Rmet_3470 (Enoyl-CoA hydratase/isomerase), Cupriavidus metallidurans

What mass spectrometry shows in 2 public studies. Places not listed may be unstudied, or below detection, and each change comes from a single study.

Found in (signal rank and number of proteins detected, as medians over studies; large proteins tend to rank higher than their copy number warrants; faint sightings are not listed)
- cultured cells: rank 970 of 1900 (2 studies, 750 to 1200)

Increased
- copper ions (2 days) vs untreated [Cupriavidus metallidurans CH34 cells in mineral water]: 5.4x (n=3)
- copper ions (3 days) vs untreated [Cupriavidus metallidurans CH34 cells in mineral water]: 7.7x (n=3)
- copper ions (4 days) vs untreated [Cupriavidus metallidurans CH34 cells in mineral water]: 5.6x (n=3)